## Metabolites in cecal contents of germ-free C57BL/6J mice (HILIC negative mode)

Cecal contents were collected from male germ-free C57BL/6J mice that had been sham-gavaged with culture medium and kept microbe-free. Without gut bacteria, the cecum holds food residues and host secretions that would otherwise be fermented. This makes it a baseline for judging what colonizing bacteria change.

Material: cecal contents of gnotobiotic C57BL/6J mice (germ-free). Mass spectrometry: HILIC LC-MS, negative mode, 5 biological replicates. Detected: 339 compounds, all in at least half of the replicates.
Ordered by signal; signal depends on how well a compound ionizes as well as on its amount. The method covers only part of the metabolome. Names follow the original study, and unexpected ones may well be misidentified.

| rank | name | found in |
| --- | --- | --- |
| 1 | Galactitol | 5/5 |
| 2 | Glutamic acid | 5/5 |
| 3 | Daidzein 4'-sulfate | 5/5 |
| 4 | Allantoin | 5/5 |
| 5 | 2-Ketogluconic acid | 5/5 |
| 6 | Isocitric acid lactone | 5/5 |
| 7 | Sulfoacetic acid | 5/5 |
| 8 | Threonine | 5/5 |
| 9 | Lactic acid | 5/5 |
| 10 | Glutamine | 5/5 |
| 11 | Xanthine | 5/5 |
| 12 | Asp-Glu | 5/5 |
| 13 | Uridine | 5/5 |
| 14 | Arginine | 5/5 |
| 15 | Glucuronic acid | 5/5 |
| 16 | N-Acetylalanine | 5/5 |
| 17 | 2-Oxindole-3-acetic acid | 5/5 |
| 18 | Asparagine | 5/5 |
| 19 | Arabitol | 5/5 |
| 20 | Hypoxanthine | 5/5 |
| 21 | Asp-Lys | 5/5 |
| 22 | Aspartic acid | 5/5 |
| 23 | Serine | 5/5 |
| 24 | LPC 16:0 | 5/5 |
| 25 | S-Sulfocysteine | 5/5 |
| 26 | N-Acetylmethionine | 5/5 |
| 27 | Asp-Asp | 5/5 |
| 28 | Aspartyl-Leucine | 5/5 |
| 29 | Asp-Phe | 5/5 |
| 30 | Succinic acid | 5/5 |
| 31 | 2-Hydroxyquinoline | 5/5 |
| 32 | Asp-Ala | 5/5 |
| 33 | Raffinose | 5/5 |
| 34 | Azelaic acid | 5/5 |
| 35 | 4-Hydroxybenzaldehyde | 5/5 |
| 36 | Asp-Gln | 5/5 |
| 37 | Pantothenic acid | 5/5 |
| 38 | Thymidine | 5/5 |
| 39 | Creatinine | 5/5 |
| 40 | Inosine | 5/5 |
| 41 | Baicalin | 5/5 |
| 42 | Galactinol | 5/5 |
| 43 | Stachyose | 5/5 |
| 44 | 5-Hydroxy-3,4-dihydro-2(1H)-quinolinone | 5/5 |
| 45 | trans-4-Hydroxyproline | 5/5 |
| 46 | Cholesterol sulfate | 5/5 |
| 47 | Daidzein | 5/5 |
| 48 | Asp-Ser | 5/5 |
| 49 | Asp-Asn | 5/5 |
| 50 | Histidine | 5/5 |
| 51 | Asp-Tyr | 5/5 |
| 52 | Asp-Arg | 5/5 |
| 53 | Urocanic acid | 5/5 |
| 54 | Aspartyl-threonine | 5/5 |
| 55 | Val-Glu | 5/5 |
| 56 | N-Acetylhistidine | 5/5 |
| 57 | LPC 18:2 | 5/5 |
| 58 | 4-Pyridoxic acid | 5/5 |
| 59 | Taurine | 5/5 |
| 60 | Mannose | 5/5 |
| 61 | Phosphoric acid | 5/5 |
| 62 | Phenylalanine | 5/5 |
| 63 | Uracil | 5/5 |
| 64 | Glucaric acid | 5/5 |
| 65 | Orotic acid | 5/5 |
| 66 | Quinic acid | 5/5 |
| 67 | Isomaltose | 5/5 |
| 68 | LPC 18:1 | 5/5 |
| 69 | Glu-Lys | 5/5 |
| 70 | N-Acetyltryptophan | 5/5 |
| 71 | LPC 18:0 | 5/5 |
| 72 | Ribitol | 5/5 |
| 73 | Suberic acid | 5/5 |
| 74 | LPG 16:0 | 5/5 |
| 75 | N-Acetylvaline | 5/5 |
| 76 | 4-Hydroxyphenyllactic acid | 5/5 |
| 77 | N-Cinnamoylglycine | 5/5 |
| 78 | 4,6-Dihydroxypyrimidine | 5/5 |
| 79 | Citric acid | 5/5 |
| 80 | N-Acetylserine | 5/5 |
| 81 | Cystine | 5/5 |
| 82 | Caffeic acid | 5/5 |
| 83 | Pro-Hyp | 5/5 |
| 84 | 2'-O-Methyluridine | 5/5 |
| 85 | Threonic acid | 5/5 |
| 86 | N-Acetylglutamic acid | 5/5 |
| 87 | Asp-Trp | 5/5 |
| 88 | Alanine | 5/5 |
| 89 | Gly-Glu | 5/5 |
| 90 | N-Acetylaspartylglutamic acid | 5/5 |
| 91 | Asp-His | 5/5 |
| 92 | Melezitose | 5/5 |
| 93 | LPE 18:2 | 5/5 |
| 94 | LPE 18:1 | 5/5 |
| 95 | 3-Hydroxybutyric acid | 5/5 |
| 96 | LPE 18:0 | 5/5 |
| 97 | Val-Leu | 5/5 |
| 98 | 2-Hydroxycinnamic acid | 5/5 |
| 99 | Fucitol | 5/5 |
| 100 | LPE 16:0 | 5/5 |
| 101 | N-Carboxyethyl-gamma-aminobutyric acid | 5/5 |
| 102 | Asp-Gly-Asp | 5/5 |
| 103 | Val-Asp | 5/5 |
| 104 | N-Acetylleucine | 5/5 |
| 105 | Homovanillic acid sulfate | 5/5 |
| 106 | Deoxyuridine | 5/5 |
| 107 | Pro-Ala | 5/5 |
| 108 | Guanosine | 5/5 |
| 109 | Ferulic acid | 5/5 |
| 110 | 3-Methoxy-4-hydroxyphenylglycol sulfate | 5/5 |
| 111 | Glycyl-Valine | 5/5 |
| 112 | Pseudouridine | 5/5 |
| 113 | Pro-Thr | 5/5 |
| 114 | Gly-Ile | 5/5 |
| 115 | N-Acetylneuraminic acid | 5/5 |
| 116 | Citrulline | 5/5 |
| 117 | 13-HODE | 5/5 |
| 118 | 2-Hydroxyglutaric acid | 5/5 |
| 119 | Gly-Asp | 5/5 |
| 120 | N2,N2-Dimethylguanosine | 5/5 |
| 121 | Leucine or Isoleucine | 5/5 |
| 122 | Malic acid | 5/5 |
| 123 | Gly-Ser | 5/5 |
| 124 | Melibiose | 5/5 |
| 125 | N-Acetylaspartic acid | 5/5 |
| 126 | Phthalic acid | 5/5 |
| 127 | Thr-Val | 5/5 |
| 128 | 1-Methylguanosine | 5/5 |
| 129 | 3-Phenyllactic acid | 5/5 |
| 130 | 2-Hydroxypalmitic acid | 5/5 |
| 131 | Leucine | 5/5 |
| 132 | Gly-Gly | 5/5 |
| 133 | Gly-Thr | 5/5 |
| 134 | N-Formylmethionine | 5/5 |
| 135 | Citraconic acid | 5/5 |
| 136 | Methionine sulfoxide | 5/5 |
| 137 | Prolylglycine | 5/5 |
| 138 | N-Acetyltyrosine | 5/5 |
| 139 | Lysine | 5/5 |
| 140 | Thr-Thr | 5/5 |
| 141 | Homogentisic acid | 5/5 |
| 142 | Ala-Ala | 5/5 |
| 143 | Pro-Ser | 5/5 |
| 144 | Sinapic acid | 5/5 |
| 145 | Carbamoyl aspartic acid | 5/5 |
| 146 | Leu-Val | 5/5 |
| 147 | Sebacic acid | 5/5 |
| 148 | Thr-Phe | 5/5 |
| 149 | Cytidine | 5/5 |
| 150 | Gentianose | 5/5 |
| 151 | Tryptophan | 5/5 |
| 152 | gamma-Glutamylleucine | 5/5 |
| 153 | Palatinose | 5/5 |
| 154 | Pro-Val | 5/5 |
| 155 | Leu-Glu | 5/5 |
| 156 | Sucrose | 5/5 |
| 157 | 3-Hydroxyglutaric acid | 5/5 |
| 158 | Manninotriose | 5/5 |
| 159 | Alanyl-Glutamic acid | 5/5 |
| 160 | LPG 18:1 | 5/5 |
| 161 | Isovitexin | 5/5 |
| 162 | Isoleucine | 5/5 |
| 163 | gamma-Glutamylglutamic acid | 5/5 |
| 164 | Pro-Ile | 5/5 |
| 165 | 1-Methyluric acid | 5/5 |
| 166 | Valyl-Valine | 5/5 |
| 167 | N-Acetylgalactosaminitol | 5/5 |
| 168 | Methionine | 5/5 |
| 169 | 4-Acetamidobutyric acid | 5/5 |
| 170 | Valyl-Threonine | 5/5 |
| 171 | Verbascose | 5/5 |
| 172 | Saccharopine | 5/5 |
| 173 | N-Acetylphenylalanine | 5/5 |
| 174 | Ser-Glu | 5/5 |
| 175 | Ala-Thr | 5/5 |
| 176 | N6-Acetyllysine | 5/5 |
| 177 | 2'-O-Methylinosine | 4/5 |
| 178 | Guanine | 5/5 |
| 179 | Ala-Leu | 5/5 |
| 180 | Leu-Asp | 5/5 |
| 181 | Sarcosine | 5/5 |
| 182 | Naringenin 4'-O-glucuronide | 5/5 |
| 183 | Thr-Glu | 5/5 |
| 184 | Trp-Thr | 5/5 |
| 185 | Ser-Thr | 5/5 |
| 186 | 4-Guanidinobutyric acid | 5/5 |
| 187 | Phe-Thr | 5/5 |
| 188 | Glutaric acid | 5/5 |
| 189 | Pro-Asp | 5/5 |
| 190 | Alanyl-isoleucine | 5/5 |
| 191 | Ala-Asp | 5/5 |
| 192 | Adenine | 5/5 |
| 193 | 2'-Deoxycytidine | 5/5 |
| 194 | Trehalose | 5/5 |
| 195 | 3-Hydroxyhippuric acid | 5/5 |
| 196 | Wogonoside | 5/5 |
| 197 | Fumaric acid | 5/5 |
| 198 | Glu-Leu | 5/5 |
| 199 | Dimethylarginine | 5/5 |
| 200 | Pro-Glu | 5/5 |
| 201 | Thr-Asp | 5/5 |
| 202 | Phe-Asp | 5/5 |
| 203 | Isoschaftoside | 5/5 |
| 204 | Gly-Pro-Ala | 5/5 |
| 205 | Lactitol | 5/5 |
| 206 | Ile-Lys | 5/5 |
| 207 | Val-Gly-Val | 5/5 |
| 208 | Glu-Ser | 5/5 |
| 209 | Leu-Thr | 5/5 |
| 210 | Leu-Ser | 5/5 |
| 211 | LPC O-16:1 | 5/5 |
| 212 | Aleuritic acid | 5/5 |
| 213 | N-Acetylglucosaminylasparagine | 5/5 |
| 214 | 13-HOTrE | 5/5 |
| 215 | 4-Hydroxy-6-methyl-2-pyrone | 5/5 |
| 216 | LPC 16:1 | 5/5 |
| 217 | Glutamyl-Alanine | 5/5 |
| 218 | Xanthosine | 5/5 |
| 219 | Gly-Asn | 5/5 |
| 220 | 3-Oxo-1,8-octanedicarboxylic acid | 5/5 |
| 221 | Cysteinesulfinic acid | 5/5 |
| 222 | Val-Ser | 5/5 |
| 223 | Ser-Asp | 5/5 |
| 224 | gamma-Glutamylglutamine | 5/5 |
| 225 | PG 44:12 | 5/5 |
| 226 | Gly-Lys | 5/5 |
| 227 | 14-HDoHE | 5/5 |
| 228 | Pimelic acid | 5/5 |
| 229 | Chenodeoxycholic acid 24-acyl-beta-D-glucuronide | 5/5 |
| 230 | Methionyl-Valine | 5/5 |
| 231 | Neodiosmin | 5/5 |
| 232 | Val-Tyr | 5/5 |
| 233 | His-Thr | 5/5 |
| 234 | Tyr-Leu | 5/5 |
| 235 | Hydroxycitric acid lactone | 5/5 |
| 236 | Phe-Gly | 5/5 |
| 237 | Asn-Ser | 5/5 |
| 238 | Phenylalanyl-glutamic acid | 5/5 |
| 239 | Glycyl-Phenylalanine | 5/5 |
| 240 | Glu-Thr | 5/5 |
| 241 | Phe-Ser | 5/5 |
| 242 | Ser-Gly | 5/5 |
| 243 | 4-Hydroxyquinoline-2-carbaldehyde | 5/5 |
| 244 | N-Methylglutamic acid | 5/5 |
| 245 | Pro-Leu | 5/5 |
| 246 | Leu-Lys | 5/5 |
| 247 | Asp-Pro | 5/5 |
| 248 | Tyr-Thr | 5/5 |
| 249 | Val-Lys | 5/5 |
| 250 | Daidzin | 3/5 |
| 251 | Gentisic acid | 5/5 |
| 252 | delta-Hydroxylysine | 5/5 |
| 253 | Pro-Phe | 5/5 |
| 254 | Traumatic acid | 5/5 |
| 255 | LPC 18:3 | 5/5 |
| 256 | Thr-Ala | 5/5 |
| 257 | Tyr-Asp | 5/5 |
| 258 | Hexadecanedioic acid | 5/5 |
| 259 | Tyr-Glu | 5/5 |
| 260 | Asn-Thr | 5/5 |
| 261 | 16-Hydroxyhexadecanoic acid | 5/5 |
| 262 | Pro-Met | 5/5 |
| 263 | Asparaginyl-Alanine | 5/5 |
| 264 | Vanillin | 5/5 |
| 265 | 2'-O-Methylcytidine | 5/5 |
| 266 | Phe-Val | 5/5 |
| 267 | 2-Methylglutaric acid | 5/5 |
| 268 | Cysteic acid | 5/5 |
| 269 | 1,4-Cyclohexanedicarboxylic acid | 5/5 |
| 270 | His-Glu | 5/5 |
| 271 | Ile-Gly-Ile | 5/5 |
| 272 | Valyl-Methionine | 5/5 |
| 273 | alpha-Glutamyl-aspartic acid | 5/5 |
| 274 | Phe-Leu | 5/5 |
| 275 | gamma-Glutamylmethionine | 5/5 |
| 276 | 4-Hydroxyphenylpyruvic acid | 5/5 |
| 277 | N-Acetylgalactosamine 4-sulfate | 5/5 |
| 278 | Ile-Arg | 5/5 |
| 279 | LPE 22:6 | 5/5 |
| 280 | Met-Gln | 5/5 |
| 281 | Gln-Leu | 5/5 |
| 282 | Thr-Val-Leu | 5/5 |
| 283 | His-Leu | 5/5 |
| 284 | Gly-Tyr | 5/5 |
| 285 | Gly-Arg | 5/5 |
| 286 | Phe-Ala | 5/5 |
| 287 | Asn-Asp | 5/5 |
| 288 | N-Acetylmannosamine | 5/5 |
| 289 | Ile-Met | 5/5 |
| 290 | Ser-Lys | 5/5 |
| 291 | gamma-Glutamyltyrosine | 5/5 |
| 292 | Formononetin | 5/5 |
| 293 | LPC 20:1 | 5/5 |
| 294 | Glu-His | 5/5 |
| 295 | Leu-Arg | 5/5 |
| 296 | Alanyl-lysine | 5/5 |
| 297 | Ala-Phe | 5/5 |
| 298 | Met-Ile | 5/5 |
| 299 | 5-Hydroxyindole-3-acetic acid | 5/5 |
| 300 | Lys-Val | 5/5 |
| 301 | Isoleucyl-Phenylalanine | 5/5 |
| 302 | Tryptophyl-Leucine | 5/5 |
| 303 | Thr-Gly-Thr | 5/5 |
| 304 | His-Asp | 5/5 |
| 305 | 12-HETE | 5/5 |
| 306 | Ser-Gln | 5/5 |
| 307 | LPC 14:0 | 5/5 |
| 308 | N-Acetylornithine | 5/5 |
| 309 | Val-Phe | 5/5 |
| 310 | Histidyl-Alanine | 5/5 |
| 311 | His-Gln | 5/5 |
| 312 | LPE 18:3 | 5/5 |
| 313 | Phe-Lys | 5/5 |
| 314 | LPC 20:4 | 5/5 |
| 315 | Asn-Gln | 5/5 |
| 316 | Tyrosyl-Valine | 5/5 |
| 317 | Dehydroascorbic acid | 5/5 |
| 318 | LPC 20:5 | 5/5 |
| 319 | Val-Arg | 5/5 |
| 320 | PG 40:8 | 5/5 |
| 321 | Gln-Thr | 5/5 |
| 322 | LPE 20:1 | 5/5 |
| 323 | Gln-Ser | 5/5 |
| 324 | Val-His | 5/5 |
| 325 | Ser-Gly-Ser | 5/5 |
| 326 | Met-Thr | 5/5 |
| 327 | Purine | 5/5 |
| 328 | Met-Asp | 5/5 |
| 329 | Ser-Tyr | 5/5 |
| 330 | Swertisin | 4/5 |
| 331 | Dodecanedioic acid | 5/5 |
| 332 | Trp-Val | 5/5 |
| 333 | Leu-His | 5/5 |
| 334 | Leu-Trp | 5/5 |
| 335 | Hypotaurine | 5/5 |
| 336 | Ala-Arg | 3/5 |
| 337 | Met-Ser | 4/5 |
| 338 | Cysteine-glutathione disulfide | 4/5 |
| 339 | Ser-His | 4/5 |

Many of the top compounds come from the plant-based chow. These include galactitol, daidzein 4'-sulfate (a sulfated soy isoflavone), and the soy oligosaccharides raffinose and stachyose, which would normally be fermented by gut microbes. Aspartyl dipeptides are also prominent.